## Protein composition of human blood plasma from a Lyme neuroborreliosis diagnostic cohort

Lyme neuroborreliosis is a nervous system infection caused by tick-borne Borrelia burgdorferi sensu lato spirochetes. Plasma was collected from adults during diagnostic work-up: patients with neuroborreliosis, patients with viral meningitis, patients with other Lyme borreliosis manifestations (erythema migrans, acrodermatitis chronica atrophicans, post-treatment Lyme disease syndrome), and controls who had been investigated for suspected neuroborreliosis but had normal cerebrospinal fluid. All groups are pooled here. The plasma was digested without depletion of abundant proteins and measured with a short liquid chromatography gradient designed for a fast clinical turnaround.

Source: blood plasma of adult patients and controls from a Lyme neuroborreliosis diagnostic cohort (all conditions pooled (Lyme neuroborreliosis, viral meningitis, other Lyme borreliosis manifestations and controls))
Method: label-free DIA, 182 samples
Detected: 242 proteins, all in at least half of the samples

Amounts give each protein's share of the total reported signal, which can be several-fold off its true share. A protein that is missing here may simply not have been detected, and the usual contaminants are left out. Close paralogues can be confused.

ALB: 280000 ppm; IGHG3: 80000 ppm; IGHG1: 56000 ppm; APOA1: 56000 ppm; IGLC7: 34000 ppm; IGHA1: 32000 ppm; IGKC: 28000 ppm; IGHG2: 28000 ppm; TF: 27000 ppm; HP: 26000 ppm; SERPINA1: 25000 ppm; FGA: 19000 ppm; FGG: 17000 ppm; APOA2: 17000 ppm; ORM1: 16000 ppm; FGB: 16000 ppm.
HPX: 14000 ppm; A2M: 11000 ppm; C3: 9500 ppm; HBB: 9500 ppm; HBA1: 9400 ppm; IGHG4: 6400 ppm; IGKV2D-29: 6400 ppm; IGHM: 6200 ppm; AHSG: 5900 ppm; APOC3: 4900 ppm; ORM2: 4900 ppm; CP: 4400 ppm; IGLL5: 4200 ppm; KNG1: 4100 ppm; SERPINC1: 4000 ppm; IGKV3-11: 4000 ppm.
SERPING1: 3900 ppm; GC: 3900 ppm; IGKV4-1: 3700 ppm; APOC1: 3600 ppm; ITIH1: 3300 ppm; SERPINA3: 3300 ppm; VTN: 3200 ppm; IGHV3-15: 3200 ppm; ITIH2: 3200 ppm; IGKV3-20: 3100 ppm; CLU: 3100 ppm; A1BG: 2900 ppm; C4A: 2700 ppm; IGHV3-7: 2600 ppm; APOA4: 2500 ppm; IGHV3-23: 2300 ppm.
CFH: 2200 ppm; ITIH4: 2200 ppm; APOB: 2200 ppm; C4BPA: 2200 ppm; CFB: 2000 ppm; FN1: 1900 ppm; AMBP: 1800 ppm; IGKV2-28/IGKV2D-28: 1800 ppm; PLG: 1700 ppm; SERPINF1: 1700 ppm; F2: 1600 ppm; APOH: 1600 ppm; RBP4: 1600 ppm; IGHA2: 1600 ppm, found in 181 of 182; IGHV3-74: 1400 ppm; IGLV3-9: 1400 ppm.
HRG: 1400 ppm; AGT: 1300 ppm; SERPIND1: 1300 ppm; JCHAIN: 1200 ppm; APOC2: 1200 ppm; C4B: 1100 ppm; APCS: 1100 ppm; PPBP: 1100 ppm, found in 173 of 182; GSN: 1100 ppm; TTR: 1100 ppm; APOD: 1100 ppm; C9: 1000 ppm; PON1: 1000 ppm; APOE: 1000 ppm; SAA4: 990 ppm; HPR: 980 ppm.
A0AAG2TVE0 (Ig-like domain-containing protein): 930 ppm, found in 173 of 182; IGLV3-25: 910 ppm; SERPINF2: 900 ppm; AFM: 900 ppm; IGHV6-1: 840 ppm; APOM: 840 ppm; IGLV1-47: 790 ppm; C5: 740 ppm; C1QC: 720 ppm; IGKV1D-33/IGKV1-33: 660 ppm; LRG1: 650 ppm; CFI: 640 ppm; IGLV7-46: 590 ppm, found in 176 of 182; SERPINA6: 580 ppm; C1S: 580 ppm; AZGP1: 570 ppm.
IGHV5-10-1: 550 ppm, found in 162 of 182; IGKV1-6: 540 ppm, found in 181 of 182; IGKV1-5: 530 ppm; IGKV2D-24/IGKV2-24: 530 ppm, found in 180 of 182; C1QB: 490 ppm; C1R: 480 ppm; IGHV3-33: 450 ppm, found in 180 of 182; APOL1: 450 ppm; IGHV3-49: 450 ppm; F12: 440 ppm; IGHV5-51: 430 ppm, found in 181 of 182; IGHV2-70D: 420 ppm, found in 174 of 182; IGLV8-61: 390 ppm, found in 174 of 182; ACTB: 380 ppm, found in 181 of 182; SERPINA4: 370 ppm; SERPINA10: 370 ppm.
IGHV4-30-2: 350 ppm, found in 177 of 182; CD5L: 350 ppm; C6: 350 ppm; CPN2: 340 ppm; PROS1: 330 ppm; PGLYRP2: 330 ppm; CFHR2: 330 ppm; IGHV3-64D: 330 ppm, found in 169 of 182; C8A: 310 ppm; LUM: 310 ppm; C7: 300 ppm; APOF: 300 ppm, found in 180 of 182; IGKV3D-15: 300 ppm; C8B: 290 ppm; C8G: 270 ppm; SERPINA7: 270 ppm.
HGFAC: 270 ppm; FCN3: 270 ppm; IGKV1-27: 260 ppm, found in 140 of 182; C1RL: 260 ppm; KLKB1: 250 ppm; ITIH3: 250 ppm; C2: 240 ppm; IGLV3-16: 230 ppm, found in 179 of 182; IGHD: 230 ppm, found in 159 of 182; GPX3: 230 ppm; HBD: 220 ppm, found in 181 of 182; C4BPB: 210 ppm; CLEC3B: 210 ppm; BCHE: 200 ppm; CPB2: 200 ppm; IGHV1-69: 180 ppm, found in 140 of 182.
IGLV3-10: 180 ppm, found in 180 of 182; IGHV3-38: 180 ppm, found in 154 of 182; IGFALS: 170 ppm; CPN1: 150 ppm; FETUB: 140 ppm, found in 179 of 182; ECM1: 140 ppm; SELENOP: 140 ppm; FBLN1: 130 ppm; LGALS3BP: 130 ppm; GPLD1: 130 ppm; PRDX1: 120 ppm, found in 137 of 182; F10: 120 ppm; ATRN: 120 ppm; F13B: 120 ppm; IGLV6-57: 110 ppm, found in 132 of 182; GP1BA: 110 ppm, found in 180 of 182.
IGHV1-2: 110 ppm, found in 160 of 182; IGHV1-18: 94 ppm, found in 165 of 182; VWF: 92 ppm; PFN1: 92 ppm, found in 151 of 182; BTD: 90 ppm; IGKV1-8: 90 ppm, found in 177 of 182; APOC4: 89 ppm, found in 181 of 182; IGHV2-5: 86 ppm, found in 143 of 182; LBP: 84 ppm; PROC: 82 ppm; LPA: 80 ppm, found in 103 of 182; SERPINA5: 79 ppm, found in 148 of 182; ADIPOQ: 79 ppm, found in 181 of 182; F13A1: 78 ppm; LCAT: 75 ppm; IGHV1-46: 74 ppm, found in 163 of 182.
B2M: 74 ppm, found in 176 of 182; CA1: 74 ppm, found in 178 of 182; THBS1: 72 ppm, found in 177 of 182; IGLV9-49: 71 ppm, found in 101 of 182; IGLV3-19: 70 ppm, found in 179 of 182; S100A8: 70 ppm, found in 117 of 182; IGHV1-3: 69 ppm, found in 108 of 182; IGKV1-16: 68 ppm, found in 164 of 182; F9: 68 ppm; PZP: 64 ppm, found in 111 of 182; CD14: 60 ppm; PLTP: 56 ppm; FCN2: 55 ppm, found in 155 of 182; SHBG: 51 ppm, found in 180 of 182; CNDP1: 50 ppm; PRG4: 49 ppm.
IGKV2-40/IGKV2D-40: 49 ppm, found in 180 of 182; SELL: 48 ppm, found in 166 of 182; LYZ: 45 ppm, found in 150 of 182; CRP: 43 ppm, found in 119 of 182; IGHV3-64: 42 ppm, found in 105 of 182; HABP2: 42 ppm, found in 102 of 182; S100A9: 41 ppm, found in 116 of 182; F5: 38 ppm; PROZ: 37 ppm, found in 180 of 182; TPM4: 36 ppm, found in 124 of 182; PIGR: 34 ppm, found in 109 of 182; MBL2: 33 ppm, found in 173 of 182; TGFBI: 32 ppm, found in 170 of 182; IGHV3-72: 31 ppm, found in 174 of 182; PI16: 29 ppm, found in 180 of 182; FLNA: 28 ppm, found in 127 of 182.
TAGLN2: 28 ppm, found in 105 of 182; MYH9: 27 ppm, found in 122 of 182; MASP2: 27 ppm, found in 150 of 182; TLN1: 27 ppm, found in 136 of 182; SAA2: 24 ppm, found in 93 of 182; QSOX1: 23 ppm, found in 174 of 182; DBH: 22 ppm, found in 143 of 182; CRISP3: 21 ppm, found in 141 of 182; PRDX2: 21 ppm, found in 159 of 182; ACTN1: 19 ppm, found in 113 of 182; FCGBP: 19 ppm, found in 163 of 182; LCP1: 18 ppm, found in 159 of 182; TUBA4A: 18 ppm, found in 110 of 182; IGLV4-69: 17 ppm, found in 140 of 182; F11: 17 ppm, found in 117 of 182; TUBB1: 17 ppm, found in 102 of 182.
IL1RAP: 16 ppm, found in 134 of 182; YWHAZ: 15 ppm, found in 120 of 182; VCL: 15 ppm, found in 120 of 182; PCYOX1: 14 ppm, found in 125 of 182; PPIA: 13 ppm, found in 103 of 182; TUBB: 12 ppm, found in 118 of 182; HSPA8: 11 ppm, found in 135 of 182; MYL6: 9.4 ppm, found in 93 of 182; PEPD: 9.2 ppm, found in 179 of 182; TFRC: 9 ppm, found in 165 of 182; LAMP2: 8.1 ppm, found in 161 of 182; CAMP: 7.2 ppm, found in 154 of 182; IGHV4-4: 6.2 ppm, found in 109 of 182; PRDX6: 5.4 ppm, found in 122 of 182; ANPEP: 4.5 ppm, found in 129 of 182; SLC4A1: 3.4 ppm, found in 129 of 182.
ITGB3: 2 ppm, found in 109 of 182; IGFBP6: 1.9 ppm, found in 112 of 182.

Values are each protein's share of the total measured protein intensity, not absolute concentrations. The list is led by albumin, immunoglobulin chains, apolipoproteins, transferrin, haptoglobin and alpha-1-antitrypsin, which is the expected order for undepleted plasma. Fibrinogen chains rank high, consistent with plasma rather than serum. Hemoglobin subunits near 1% each point to some red-cell lysis during sample handling, and low-abundance signalling proteins such as chemokines are beyond the reach of this fast workflow.